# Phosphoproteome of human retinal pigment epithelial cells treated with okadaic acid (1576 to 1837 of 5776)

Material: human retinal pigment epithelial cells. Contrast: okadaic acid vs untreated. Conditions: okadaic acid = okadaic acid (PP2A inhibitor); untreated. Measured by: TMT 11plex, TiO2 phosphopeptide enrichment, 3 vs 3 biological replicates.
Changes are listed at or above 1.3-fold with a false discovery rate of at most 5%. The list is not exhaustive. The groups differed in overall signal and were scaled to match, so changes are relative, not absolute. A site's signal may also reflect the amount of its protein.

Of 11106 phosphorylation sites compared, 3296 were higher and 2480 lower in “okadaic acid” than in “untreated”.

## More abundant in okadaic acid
DIAPH3 S1091 [Q9NSV4]: 3x, 3/3 agree; FRMD4A T897 [Q9P2Q2]: 3x, 3/3 agree; CALD1 S783 [Q05682]: 3x, 3/3 agree; ARHGEF40 T1517 [Q8TER5]: 3x, 3/3 agree; XIAP T2 [P98170]: 3x, 3/3 agree; PHIP S692 [Q8WWQ0]: 3x, 3/3 agree; TXLNA S495 [P40222]: 3x, 3/3 agree; CTNND1 S268 [O60716]: 3x, 3/3 agree; KRT8 S24 [P05787]: 3x, 3/3 agree; AHNAK T1750 [Q09666]: 3x, 3/3 agree; LMO7 T278 [Q8WWI1]: 3x, 3/3 agree; TRIO S2506 [O75962]: 3x, 3/3 agree; SFPQ S596 [P23246]: 3x, 3/3 agree; SUGP1 S409 [Q8IWZ8]: 3x, 3/3 agree; IGF2R S2479 [P11717]: 3x, 3/3 agree; HAUS8 S70 [Q9BT25]: 3x, 3/3 agree; AHNAK2 T498 [Q8IVF2]: 3x, 3/3 agree; GSDMD S252 [P57764]: 3x, 3/3 agree; MSH6 S79 [P52701]: 3x, 3/3 agree; CTNND1 T310 [O60716]: 3x, 3/3 agree; ADM S153 [P35318]: 3x, 3/3 agree; WASH3P/WASH2P S366 [C4AMC7]: 3x, 3/3 agree; LMNA S426 [P02545]: 3x, 3/3 agree; R3HCC1 S236 [Q9Y3T6]: 3x, 3/3 agree; CAMK2G S311 [Q13555]: 3x, 3/3 agree; MKI67 T1531 [P46013]: 3x, 3/3 agree; MYH9 S1808 [P35579]: 3x, 3/3 agree; ZDHHC5 S401 [Q9C0B5]: 3x, 3/3 agree; SRSF6 S84 [Q13247]: 3x, 3/3 agree.
KIF3C S480 [O14782]: 3x, 3/3 agree; CEP170 S1198 [Q5SW79]: 3x, 3/3 agree; TRIO S2440 [O75962]: 3x, 3/3 agree; AKAP11 T1244 [Q9UKA4]: 3x, 3/3 agree; AHNAK2 T408 [Q8IVF2]: 3x, 3/3 agree; AHNAK S5555 [Q09666]: 3x, 3/3 agree; SF3B2 T780 [Q13435]: 3x, 3/3 agree; RTN4 S7 [Q9NQC3]: 3x, 3/3 agree; TOM1L2 S394 [Q6ZVM7]: 3x, 3/3 agree; CLIC4 S167 [Q9Y696]: 3x, 3/3 agree; MALT1 S218 [Q9UDY8]: 3x, 3/3 agree; ERCC6L T1063 [Q2NKX8]: 3x, 3/3 agree; TRA2A S236 [Q13595]: 3x, 3/3 agree; SYNRG S557 [Q9UMZ2]: 3x, 3/3 agree; DGKZ S781 [Q13574]: 3x, 3/3 agree; SMARCC1 T335 [Q92922]: 3x, 3/3 agree; EIF4G1 S1077 [Q04637]: 3x, 3/3 agree; SEC61B S38 [P60468]: 3x, 3/3 agree; PKN1/PKN2 S495 [Q16512]: 3x, 3/3 agree; GORASP2 T433 [Q9H8Y8]: 3x, 3/3 agree; BAG3 S194 [O95817]: 3x, 3/3 agree; KRT8 S37 [P05787]: 3x, 3/3 agree; PTPN12 S449 [Q05209]: 3x, 3/3 agree; MYLK S1760 [Q15746]: 3x, 3/3 agree; VAPA S166 [Q9P0L0]: 3x, 3/3 agree; PLEC S3116 [Q15149]: 2.9x, 3/3 agree; UTP14A S434 [Q9BVJ6]: 2.9x, 3/3 agree; ECHDC1 S16 [Q9NTX5]: 2.9x, 3/3 agree; KHNYN S342 [O15037]: 2.9x, 3/3 agree.
CTTN S113 [Q14247]: 2.9x, 3/3 agree; VPS50 S19 [Q96JG6]: 2.9x, 3/3 agree; CHERP S904 [Q8IWX8]: 2.9x, 3/3 agree; DOCK7 S24 [Q96N67]: 2.9x, 3/3 agree; NUDCD2 S142 [Q8WVJ2]: 2.9x, 3/3 agree; H2AC14/H2AC12/H2AJ/… S2 [Q99878]: 2.9x, 3/3 agree; KRT8 S291 [P05787]: 2.9x, 3/3 agree; NOB1 S325 [Q9ULX3]: 2.9x, 3/3 agree; ZC3H15 S351 [Q8WU90]: 2.9x, 3/3 agree; OTUD4 S922 [Q01804]: 2.9x, 3/3 agree; KLC2 S611 [Q9H0B6]: 2.9x, 3/3 agree; RBM15 S125 [Q96T37]: 2.9x, 3/3 agree; DDX42 S816 [Q86XP3]: 2.9x, 3/3 agree; EIF2B4 T137 [Q9UI10]: 2.9x, 3/3 agree; UBAP2L S412 [Q14157]: 2.9x, 3/3 agree; TACC2 S2534 [O95359]: 2.9x, 3/3 agree; MATR3 S14 [P43243]: 2.9x, 3/3 agree; RIOK2 S412 [Q9BVS4]: 2.9x, 3/3 agree; ASAP1 T1048 [Q9ULH1]: 2.9x, 3/3 agree; PARD3 S1223 [Q8TEW0]: 2.9x, 3/3 agree; EIF3A S978 [Q14152]: 2.9x, 3/3 agree; AHNAK2 S1363 [Q8IVF2]: 2.9x, 3/3 agree; NAB2 T136 [Q15742]: 2.9x, 3/3 agree; ANKRD17 S226 [O75179]: 2.9x, 3/3 agree; GTF3C1 S1632 [Q12789]: 2.9x, 3/3 agree; KRT18 S15 [P05783]: 2.9x, 3/3 agree; UBAP2L S416 [Q14157]: 2.9x, 3/3 agree; ACBD5 S418 [Q5T8D3]: 2.9x, 3/3 agree; CALD1 T63 [Q05682]: 2.9x, 3/3 agree.
HNRNPA3 S116 [P51991]: 2.9x, 3/3 agree; USP24 S84 [Q9UPU5]: 2.9x, 3/3 agree; BPTF S2724 [Q12830]: 2.9x, 3/3 agree; LUC7L2 S18 [Q9Y383]: 2.9x, 3/3 agree; AHNAK S5110 [Q09666]: 2.9x, 3/3 agree; AHCYL2 S2 [Q96HN2]: 2.9x, 3/3 agree; ZC3HAV1 S492 [Q7Z2W4]: 2.9x, 3/3 agree; PTPN14 S605 [Q15678]: 2.9x, 3/3 agree; TAGLN2 S11 [P37802]: 2.9x, 3/3 agree; EPRS1 S739 [P07814]: 2.9x, 3/3 agree; ARFIP1 S132 [P53367]: 2.9x, 3/3 agree; AHNAK T551 [Q09666]: 2.8x, 3/3 agree; TCOF1 S107 [Q13428]: 2.8x, 3/3 agree; PEAK1 S1217 [Q9H792]: 2.8x, 3/3 agree; AFDN S1799 [P55196]: 2.8x, 3/3 agree; JUN S58 [P05412]: 2.8x, 3/3 agree; IER5 S106 [Q5VY09]: 2.8x, 3/3 agree; COG1 S959 [Q8WTW3]: 2.8x, 3/3 agree; RBMX/RBMXL1 S189 [P38159]: 2.8x, 3/3 agree; CEP43 S205 [O95684]: 2.8x, 3/3 agree; BTF3 S173 [P20290]: 2.8x, 3/3 agree; DNMBP S689 [Q6XZF7]: 2.8x, 3/3 agree; RPRD1A S109 [Q96P16]: 2.8x, 3/3 agree; AHNAK S3054 [Q09666]: 2.8x, 3/3 agree; MACF1 S1376 [Q9UPN3]: 2.8x, 3/3 agree; MYH10 S1937 [P35580]: 2.8x, 3/3 agree; PALM2AKAP2 S555 [Q9Y2D5]: 2.8x, 3/3 agree; DYNC1LI1 S516 [Q9Y6G9]: 2.8x, 3/3 agree; TBC1D10B S141 [Q4KMP7]: 2.8x, 3/3 agree.
POGZ S28 [Q7Z3K3]: 2.8x, 3/3 agree; SHB S286 and/or S289 [Q15464]: 2.8x, 3/3 agree; TNKS1BP1 S1652 [Q9C0C2]: 2.8x, 3/3 agree; NCAPH T49 [Q15003]: 2.8x, 3/3 agree; NHSL3 S72 [Q9P206]: 2.8x, 3/3 agree; ARHGEF28 S624 [Q8N1W1]: 2.8x, 3/3 agree; CLIP1 S1108 [P30622]: 2.8x, 3/3 agree; ABI2 S233 [Q9NYB9]: 2.8x, 3/3 agree; MKI67 T2231 [P46013]: 2.8x, 3/3 agree; EEF1B2 S174 [P24534]: 2.8x, 3/3 agree; TACC3 S71 [Q9Y6A5]: 2.8x, 3/3 agree; AHNAK2 S497 [Q8IVF2]: 2.8x, 3/3 agree; FASN S2198 [P49327]: 2.8x, 3/3 agree; EIF4B S495 [P23588]: 2.8x, 3/3 agree; AHCTF1 S1232 [Q8WYP5]: 2.8x, 3/3 agree.

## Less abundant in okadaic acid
MAGED2 S190 [Q9UNF1]: 1.5x, 3/3 agree; PELP1 T488 [Q8IZL8]: 1.5x, 3/3 agree; RBM15 S656 [Q96T37]: 1.5x, 3/3 agree; ZRANB2 S153 [O95218]: 1.5x, 3/3 agree; PML S527 [P29590]: 1.5x, 3/3 agree; SUCO S1081 [Q9UBS9]: 1.5x, 3/3 agree; TOP2B S1526 [Q02880]: 1.5x, 3/3 agree; NCOR2 S2203 [Q9Y618]: 1.5x, 3/3 agree; ZNF227 S91 and/or S92 [Q86WZ6]: 1.5x, 3/3 agree; IWS1 S321 [Q96ST2]: 1.5x, 3/3 agree; EXOC6 S7 [Q8TAG9]: 1.5x, 3/3 agree; ARAF S257 [P10398]: 1.5x, 3/3 agree; SRRM2 S801 [Q9UQ35]: 1.5x, 3/3 agree; ARHGEF11 T668 [O15085]: 1.5x, 3/3 agree; DDX54 S39 and/or S41 [Q8TDD1]: 1.5x, 3/3 agree; HDAC1 S393 [Q13547]: 1.5x, 3/3 agree; TACC2 S2390 [O95359]: 1.5x, 3/3 agree; SRRM2 T1063 [Q9UQ35]: 1.5x, 3/3 agree; API5 S464 [Q9BZZ5]: 1.5x, 3/3 agree; TRIP12 S127 [Q14669]: 1.5x, 3/3 agree; NFIC S194 [P08651]: 1.5x, 3/3 agree; ZC3H13 S372 [Q5T200]: 1.5x, 3/3 agree; PHRF1 S936 [Q9P1Y6]: 1.5x, 3/3 agree; RPL12 S126 [P30050]: 1.5x, 3/3 agree; KTN1 S75 [Q86UP2]: 1.5x, 3/3 agree; KLF16 S109 [Q9BXK1]: 1.5x, 3/3 agree; SRRM2 S1972 [Q9UQ35]: 1.5x, 3/3 agree; DDX46 S102 [Q7L014]: 1.5x, 3/3 agree.
MORC2 S743 [Q9Y6X9]: 1.5x, 3/3 agree; PGRMC1 S181 [O00264]: 1.5x, 3/3 agree; LAMTOR1 S26 [Q6IAA8]: 1.5x, 3/3 agree; LRCH4 S313 [O75427]: 1.5x, 3/3 agree; PARD3 S852 [Q8TEW0]: 1.5x, 3/3 agree; DHX16 T110 [O60231]: 1.5x, 3/3 agree; LIN54 S314 [Q6MZP7]: 1.5x, 3/3 agree; PDCL3 S234 and/or S236 [Q9H2J4]: 1.5x, 3/3 agree; CDCA2 S756 [Q69YH5]: 1.5x, 3/3 agree; DDX46 S105 [Q7L014]: 1.5x, 3/3 agree; SMARCA1 S119 [P28370]: 1.5x, 3/3 agree; ZC3H4 S92 and/or S94 [Q9UPT8]: 1.5x, 3/3 agree; FAM83G S610 [A6ND36]: 1.5x, 3/3 agree; ZZZ3 S391 [Q8IYH5]: 1.5x, 3/3 agree; NCOR1 S172 [O75376]: 1.5x, 3/3 agree; SRRM2 T983 [Q9UQ35]: 1.5x, 3/3 agree; APIP S89 [Q96GX9]: 1.5x, 3/3 agree; MAP1A S1801 [P78559]: 1.5x, 3/3 agree; UTP18 S210 [Q9Y5J1]: 1.5x, 3/3 agree; RAB3GAP1 T663 [Q15042]: 1.5x, 3/3 agree; CD2AP S514 [Q9Y5K6]: 1.5x, 3/3 agree; TBX2 S705 and/or S710 [Q13207]: 1.5x, 3/3 agree; SPECC1 S914 [Q5M775]: 1.5x, 3/3 agree; MYBBP1A S1241 [Q9BQG0]: 1.5x, 3/3 agree; GPHN S436 and/or T440 [Q9NQX3]: 1.5x, 3/3 agree; PHRF1 S1360 [Q9P1Y6]: 1.5x, 3/3 agree; TBC1D9 S471 [Q6ZT07]: 1.5x, 3/3 agree; HECTD4 S3385 [Q9Y4D8]: 1.5x, 3/3 agree.
HIRIP3 S530 [Q9BW71]: 1.5x, 3/3 agree; CCNL1 S352 [Q9UK58]: 1.5x, 3/3 agree; ZBTB38 S307 [Q8NAP3]: 1.5x, 3/3 agree; DDX46 S106 [Q7L014]: 1.5x, 3/3 agree; SRGAP2 S799 [O75044]: 1.5x, 3/3 agree; TGOLN2 S352 [O43493]: 1.5x, 3/3 agree; MAP1B S1965 [P46821]: 1.5x, 3/3 agree; PALLD S1121 [Q8WX93]: 1.5x, 3/3 agree; SIPA1L1 S1585 [O43166]: 1.5x, 3/3 agree; CDK12 S303 [Q9NYV4]: 1.5x, 3/3 agree; WDR55 S14 [Q9H6Y2]: 1.5x, 3/3 agree; BAG6 S973 [P46379]: 1.5x, 3/3 agree; SLC20A1 S269 [Q8WUM9]: 1.5x, 3/3 agree; DDX46 S804 [Q7L014]: 1.5x, 3/3 agree; ARHGAP29 S176 [Q52LW3]: 1.5x, 3/3 agree; RANBP3 Y115 [Q9H6Z4]: 1.5x, 3/3 agree; NOL8 S660 [Q76FK4]: 1.5x, 3/3 agree; PRPF38B S491 [Q5VTL8]: 1.5x, 3/3 agree; CLINT1 S232 [Q14677]: 1.5x, 3/3 agree; CASC3 S45 [O15234]: 1.5x, 3/3 agree; AKAP13 S1565 [Q12802]: 1.5x, 3/3 agree; NOC2L S56 [Q9Y3T9]: 1.5x, 3/3 agree; SRSF6 S303 [Q13247]: 1.5x, 3/3 agree; HDGF S132 [P51858]: 1.5x, 3/3 agree; BARD1 S330 [Q99728]: 1.5x, 3/3 agree; HDGF S133 [P51858]: 1.5x, 3/3 agree; SRRM1 T727 [Q8IYB3]: 1.5x, 3/3 agree; SMARCC2 S302 [Q8TAQ2]: 1.5x, 3/3 agree.
PHIP S1281 and/or S1283 [Q8WWQ0]: 1.5x, 3/3 agree; SPEN S1222 [Q96T58]: 1.5x, 3/3 agree; PRP4K S20 and/or S23 [Q13523]: 1.5x, 3/3 agree; BRD9 S588 [Q9H8M2]: 1.5x, 3/3 agree; LIG1 S51 [P18858]: 1.5x, 3/3 agree; BAG3 S381 [O95817]: 1.5x, 3/3 agree; COG4 S6 [Q9H9E3]: 1.5x, 3/3 agree; JMJD1C S317 and/or S320 [Q15652]: 1.5x, 3/3 agree; SRSF1 S234 [Q07955]: 1.5x, 3/3 agree; CEP131 S381 [Q9UPN4]: 1.5x, 3/3 agree; EPS8 S662 [Q12929]: 1.5x, 3/3 agree; CDK11B/CDK11A S589 [P21127]: 1.5x, 3/3 agree; DHX16 S103 [O60231]: 1.5x, 3/3 agree; NUCKS1 S79 [Q9H1E3]: 1.5x, 3/3 agree; ADD3 S673 [Q9UEY8]: 1.5x, 3/3 agree; SRRM1 S463 [Q8IYB3]: 1.5x, 3/3 agree; USP6NL S435 [Q92738]: 1.5x, 3/3 agree; SIPA1 S839 [Q96FS4]: 1.5x, 3/3 agree; MAP1A S526 [P78559]: 1.5x, 3/3 agree; POLA2 S152 [Q14181]: 1.5x, 3/3 agree; PRRC2A S380 [P48634]: 1.5x, 3/3 agree; NCOR2 T553 and/or S554 [Q9Y618]: 1.5x, 3/3 agree; ZMYND8 S668 [Q9ULU4]: 1.5x, 3/3 agree; NOM1 S280 and/or T287 [Q5C9Z4]: 1.5x, 3/3 agree; NOC2L S49 [Q9Y3T9]: 1.5x, 3/3 agree; TRIP12 S1427 [Q14669]: 1.5x, 3/3 agree; MAP1B S1262 [P46821]: 1.5x, 3/3 agree; DCAF8 S130 [Q5TAQ9]: 1.5x, 3/3 agree.
SRRM2 S1690 [Q9UQ35]: 1.5x, 3/3 agree; TK1 S13 [P04183]: 1.5x, 3/3 agree; CDH6 S790 [P55285]: 1.5x, 3/3 agree; ANLN S518 [Q9NQW6]: 1.5x, 3/3 agree; DDB2 S26 [Q92466]: 1.5x, 3/3 agree; ACIN1 S657 [Q9UKV3]: 1.5x, 3/3 agree; SART3 T3 [Q15020]: 1.5x, 3/3 agree; SRRM2 S2727 and/or S2729 [Q9UQ35]: 1.5x, 3/3 agree; HERC1 S2720 [Q15751]: 1.5x, 3/3 agree; RBM15 S294 [Q96T37]: 1.5x, 3/3 agree; AKT1S1 S203 [Q96B36]: 1.5x, 3/3 agree; PPP1R18 S530 [Q6NYC8]: 1.5x, 3/3 agree; SRRM1 S675 [Q8IYB3]: 1.5x, 3/3 agree; GTF3C1 S1653 [Q12789]: 1.5x, 3/3 agree; NELFE S181 [P18615]: 1.5x, 3/3 agree; RBM33 S205 [Q96EV2]: 1.5x, 3/3 agree; NAV3 S275 [Q8IVL0]: 1.5x, 3/3 agree; DTL S512 [Q9NZJ0]: 1.5x, 3/3 agree; NCL S67 [P19338]: 1.5x, 3/3 agree.